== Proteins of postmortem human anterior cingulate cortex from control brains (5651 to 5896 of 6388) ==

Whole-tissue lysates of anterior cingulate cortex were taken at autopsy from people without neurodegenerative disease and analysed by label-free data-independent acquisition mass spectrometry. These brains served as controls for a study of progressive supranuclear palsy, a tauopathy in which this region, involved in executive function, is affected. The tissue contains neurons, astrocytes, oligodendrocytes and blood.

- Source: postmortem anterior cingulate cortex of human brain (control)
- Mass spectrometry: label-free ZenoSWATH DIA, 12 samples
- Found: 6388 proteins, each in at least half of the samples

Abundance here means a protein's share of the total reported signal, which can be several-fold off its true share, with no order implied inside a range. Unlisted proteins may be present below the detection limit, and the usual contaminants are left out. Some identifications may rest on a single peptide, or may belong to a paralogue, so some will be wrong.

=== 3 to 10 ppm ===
gene,name
AAGAB,Alpha- and gamma-adaptin-binding protein p34
AATK,Serine/threonine-protein kinase LMTK1
ABCC4,ATP-binding cassette sub-family C member 4
ABCG2,Broad substrate specificity ATP-binding cassette transporter ABCG2
ADCK1,AarF domain-containing protein kinase 1
AFTPH,Aftiphilin
AIFM2,Ferroptosis suppressor protein 1
AKT2,RAC-beta serine/threonine-protein kinase
ALDH1A3,Retinaldehyde dehydrogenase 3
ALG12,"Dol-P-Man:Man(7)GlcNAc(2)-PP-Dol alpha-1,6-mannosyltransferase"
ALKBH5,RNA demethylase ALKBH5
ALOX5,Polyunsaturated fatty acid 5-lipoxygenase
AMOT,Angiomotin
ANKLE2,Ankyrin repeat and LEM domain-containing protein 2
ARC,Activity-regulated cytoskeleton-associated protein
ARHGAP33,Rho GTPase-activating protein 33
ARHGEF26,Rho guanine nucleotide exchange factor 26
ARNT2,Aryl hydrocarbon receptor nuclear translocator 2
ASCC3,Activating signal cointegrator 1 complex subunit 3
AZU1,Azurocidin
BBS1,BBSome complex member BBS1
BCCIP,BRCA2 and CDKN1A-interacting protein
BRINP3,BMP/retinoic acid-inducible neural-specific protein 3
BTBD17,BTB/POZ domain-containing protein 17
C5,Complement C5
CARD19,Caspase recruitment domain-containing protein 19
CD2BP2,CD2 antigen cytoplasmic tail-binding protein 2
CDC37L1,Hsp90 co-chaperone Cdc37-like 1
CDC42EP2,Cdc42 effector protein 2
CDK5R1,Cyclin-dependent kinase 5 activator 1
CDKN2AIP,CDKN2A-interacting protein
CDS1,Phosphatidate cytidylyltransferase 1
CES2,Cocaine esterase
CHCHD4,Mitochondrial intermembrane space import and assembly protein 40
CHERP,Calcium homeostasis endoplasmic reticulum protein
CHPT1,Cholinephosphotransferase 1
CLN5,Bis(monoacylglycero)phosphate synthase CLN5
COG1,Conserved oligomeric Golgi complex subunit 1
COL15A1,Collagen alpha-1(XV) chain
COLGALT2,Procollagen galactosyltransferase 2
COMMD8,COMM domain-containing protein 8
CSMD1,CUB and sushi domain-containing protein 1
CSMD3,CUB and sushi domain-containing protein 3
CTRB2,Chymotrypsinogen B2
CWF19L1,CWF19-like protein 1
CXorf38,Uncharacterized protein CXorf38
CYBA,Cytochrome b-245 light chain
DENND5A,DENN domain-containing protein 5A
DHX57,Putative ATP-dependent RNA helicase DHX57
DNAAF10,Dynein axonemal assembly factor 10
DNAAF5,Dynein axonemal assembly factor 5
DOHH,Deoxyhypusine hydroxylase
DTNB,Dystrobrevin beta
DUSP22,Dual specificity protein phosphatase 22
EEF1AKMT1,EEF1A lysine methyltransferase 1
EFNA3,Ephrin-A3
ELFN1,Protein ELFN1
ENGASE,Cytosolic endo-beta-N-acetylglucosaminidase
ENPP2,Autotaxin
EPG5,Ectopic P granules protein 5 homolog
ERCC4,DNA repair endonuclease XPF
EXOSC4,Exosome complex component RRP41
EXTL2,Exostosin-like 2
FAM234A,Protein FAM234A
FAM8A1,Protein FAM8A1
FAR1,Fatty acyl-CoA reductase 1
FBXL8,F-box/LRR-repeat protein 8
FCGRT,IgG receptor FcRn large subunit p51
FEZ1,Fasciculation and elongation protein zeta-1
FGF13,Fibroblast growth factor 13
FGGY,FGGY carbohydrate kinase domain-containing protein
FKBP9,Peptidyl-prolyl cis-trans isomerase FKBP9
FMNL1,Formin-like protein 1
FRMD8,FERM domain-containing protein 8
FRYL,Protein furry homolog-like
FZD7,Frizzled-7
G6PC3,Glucose-6-phosphatase 3
GALK2,N-acetylgalactosamine kinase
GATAD2B,Transcriptional repressor p66-beta
GFRA1,GDNF family receptor alpha-1
GLRX5,"Glutaredoxin-related protein 5, mitochondrial"
GOLGA5,Golgin subfamily A member 5
GOLT1B,Vesicle transport protein GOT1B
GPCPD1,Glycerophosphocholine phosphodiesterase GPCPD1
GPR155,Lysosomal cholesterol signaling protein
GPRASP2,G-protein coupled receptor-associated sorting protein 2
GPRIN3,G protein-regulated inducer of neurite outgrowth 3
GRAMD1A,Protein Aster-A
GTPBP4,GTP-binding protein 4
GUSB,Beta-glucuronidase
HDAC4,Histone deacetylase 4
HLA-E,"HLA class I histocompatibility antigen, alpha chain E"
HMBS,Porphobilinogen deaminase
HMOX1,Heme oxygenase 1
IFI35,Interferon-induced 35 kDa protein
IFT140,Intraflagellar transport protein 140 homolog
IGHV2-70D,Immunoglobulin heavy variable 2-70D
IKBKG,NF-kappa-B essential modulator
INPP5D,"Phosphatidylinositol 3,4,5-trisphosphate 5-phosphatase 1"
IPO13,Importin-13
IVNS1ABP,Influenza virus NS1A-binding protein
KCNA6,Potassium voltage-gated channel subfamily A member 6
KCNJ9,G protein-activated inward rectifier potassium channel 3
KCNQ5,Potassium voltage-gated channel subfamily KQT member 5
KIT,Mast/stem cell growth factor receptor Kit
KLHL9,Kelch-like protein 9
LGALS9B/LGALS9C,Galectin-9B
LHFPL4,LHFPL tetraspan subfamily member 4 protein
LIG3,DNA ligase 3
LIMS3/LIMS4,LIM and senescent cell antigen-like-containing domain protein 3
LLGL2,LLGL scribble cell polarity complex component 2
LMF1,Lipase maturation factor 1
LONP2,"Lon protease homolog 2, peroxisomal"
MAGT1,Dolichyl-diphosphooligosaccharide--protein glycosyltransferase subunit MAGT1
MAPK14,Mitogen-activated protein kinase 14
MATK,Megakaryocyte-associated tyrosine-protein kinase
MCOLN1,Mucolipin-1
MINPP1,Multiple inositol polyphosphate phosphatase 1
MIX23,Protein MIX23
MMRN2,Multimerin-2
MORN4,MORN repeat-containing protein 4
MRPL16,Large ribosomal subunit protein uL16m
MRPL20,Large ribosomal subunit protein bL20m
MTMR14,"Phosphatidylinositol-3,5-bisphosphate 3-phosphatase MTMR14"
MTRF1L,"Peptide chain release factor 1-like, mitochondrial"
MYO1F,Unconventional myosin-If
NBN,Nibrin
NDUFB2,"NADH dehydrogenase [ubiquinone] 1 beta subcomplex subunit 2, mitochondrial"
NFAT5,Nuclear factor of activated T-cells 5
NFIA,Nuclear factor 1 A-type
NFKB1,Nuclear factor NF-kappa-B p105 subunit
NIBAN1,Protein Niban 1
NMNAT1,Nicotinamide/nicotinic acid mononucleotide adenylyltransferase 1
NSG2,Neuronal vesicle trafficking-associated protein 2
NTN1,Netrin-1
NUB1,NEDD8 ultimate buster 1
NUDCD2,NudC domain-containing protein 2
NUDT1,Oxidized purine nucleoside triphosphate hydrolase
NUFIP2,FMR1-interacting protein NUFIP2
NUP153,Nuclear pore complex protein Nup153
NUP160,Nuclear pore complex protein Nup160
NUP188,Nucleoporin NUP188
OTUD7A,OTU domain-containing protein 7A
P2RY1,P2Y purinoceptor 1
PAPSS2,Bifunctional 3'-phosphoadenosine 5'-phosphosulfate synthase 2
PARD6A,Partitioning defective 6 homolog alpha
PCOLCE,Procollagen C-endopeptidase enhancer 1
PDLIM1,PDZ and LIM domain protein 1
PDLIM2,PDZ and LIM domain protein 2
PES1,Pescadillo homolog
PHLDA3,Pleckstrin homology-like domain family A member 3
PID1,"PTB-containing, cubilin and LRP1-interacting protein"
PIK3R2,Phosphatidylinositol 3-kinase regulatory subunit beta
PKN2,Serine/threonine-protein kinase N2
PLD1,Phospholipase D1
PLEKHA7,Pleckstrin homology domain-containing family A member 7
PLEKHM2,Pleckstrin homology domain-containing family M member 2
PLOD1,"Procollagen-lysine,2-oxoglutarate 5-dioxygenase 1"
PM20D2,Xaa-Arg dipeptidase
PNMA6F,Paraneoplastic antigen Ma6F
PNPLA7,Patatin-like phospholipase domain-containing protein 7
POLR2H,"DNA-directed RNA polymerases I, II, and III subunit RPABC3"
PPP1R11,E3 ubiquitin-protein ligase PPP1R11
PRKCZ,Protein kinase C zeta type
PTK7,Inactive tyrosine-protein kinase 7
PTN,Pleiotrophin
PTP4A3,Protein tyrosine phosphatase type IVA 3
PTPN6,Tyrosine-protein phosphatase non-receptor type 6
PTPRO,Receptor-type tyrosine-protein phosphatase O
PTPRU,Receptor-type tyrosine-protein phosphatase U
PVR,Poliovirus receptor
QTRT2,Queuine tRNA-ribosyltransferase accessory subunit 2
RAF1,RAF proto-oncogene serine/threonine-protein kinase
RANBP17,Ran-binding protein 17
RAPGEF6,Rap guanine nucleotide exchange factor 6
RASA4B,Ras GTPase-activating protein 4B
RASIP1,Ras-interacting protein 1
RBM26,RNA-binding protein 26
RCAN2,Calcipressin-2
RICTOR,Rapamycin-insensitive companion of mTOR
RIMS4,Regulating synaptic membrane exocytosis protein 4
RIPK2,Receptor-interacting serine/threonine-protein kinase 2
RNF14,E3 ubiquitin-protein ligase RNF14
RNF213,E3 ubiquitin-protein ligase RNF213
RPL7L1,Ribosomal protein uL30-like
RRM1,Ribonucleoside-diphosphate reductase large subunit
RSPRY1,RING finger and SPRY domain-containing protein 1
RTF1,RNA polymerase-associated protein RTF1 homolog
SCAF1,"Splicing factor, arginine/serine-rich 19"
SCAF4,SR-related and CTD-associated factor 4
SDC4,Syndecan-4
SDHD,"Succinate dehydrogenase [ubiquinone] cytochrome b small subunit, mitochondrial"
SELENOS,Selenoprotein S
SERBP1,SERPINE1 mRNA-binding protein 1
SERPIND1,Heparin cofactor 2
SEZ6,Seizure protein 6 homolog
SIDT1,SID1 transmembrane family member 1
SIN3A,Paired amphipathic helix protein Sin3a
SLC12A7,Solute carrier family 12 member 7
SLC35B2,Adenosine 3'-phospho 5'-phosphosulfate transporter 1
SLC38A7,Sodium-coupled neutral amino acid transporter 7
SLC45A1,Proton-associated sugar transporter A
SLC67A1,Solute carrier family 67 member A1
SLC9B2,Sodium/hydrogen exchanger 9B2
SLTM,SAFB-like transcription modulator
SMARCD3,SWI/SNF-related matrix-associated actin-dependent regulator of chromatin subfamily D member 3
SNX8,Sorting nexin-8
SPARC,SPARC
SPHKAP,A-kinase anchor protein SPHKAP
SPINT2,Kunitz-type protease inhibitor 2
SRGAP1,SLIT-ROBO Rho GTPase-activating protein 1
SSH1,Protein phosphatase Slingshot homolog 1
STAT2,Signal transducer and activator of transcription 2
TFE3,Transcription factor E3
THUMPD3,tRNA (guanine(6)-N(2))-methyltransferase THUMP3
TLE4,Transducin-like enhancer protein 4
TMED1,Transmembrane emp24 domain-containing protein 1
TMED2,Transmembrane emp24 domain-containing protein 2
TMEM132D,Transmembrane protein 132D
TMEM185B,Transmembrane protein 185B
TMEM68,DGAT1/2-independent enzyme synthesizing storage lipids
TMT1B,Thiol S-methyltransferase TMT1B
TMTC3,Protein O-mannosyl-transferase TMTC3
TMUB2,Transmembrane and ubiquitin-like domain-containing protein 2
TNFAIP8L1,Tumor necrosis factor alpha-induced protein 8-like protein 1
TRADD,Tumor necrosis factor receptor type 1-associated DEATH domain protein
TRIP11,Thyroid receptor-interacting protein 11
TSPAN14,Tetraspanin-14
TSPAN9,Tetraspanin-9
TSR2,Pre-rRNA-processing protein TSR2 homolog
TTC24,Tetratricopeptide repeat protein 24
TTC9B,Tetratricopeptide repeat protein 9B
TUFT1,Tuftelin
TXN2,"Thioredoxin, mitochondrial"
TXNDC15,Thioredoxin domain-containing protein 15
UBE2G1,Ubiquitin-conjugating enzyme E2 G1
UGT8,2-hydroxyacylsphingosine 1-beta-galactosyltransferase
WDR35,WD repeat-containing protein 35
WDR6,tRNA (34-2'-O)-methyltransferase regulator WDR6
WWP2,NEDD4-like E3 ubiquitin-protein ligase WWP2
YRDC,Threonylcarbamoyl-AMP synthase
YTHDF1,YTH domain-containing family protein 1
ZBTB8OS,Protein archease
ZC3H7A,Zinc finger CCCH domain-containing protein 7A
ZMYM3,Zinc finger MYM-type protein 3
ZSCAN18,Zinc finger and SCAN domain-containing protein 18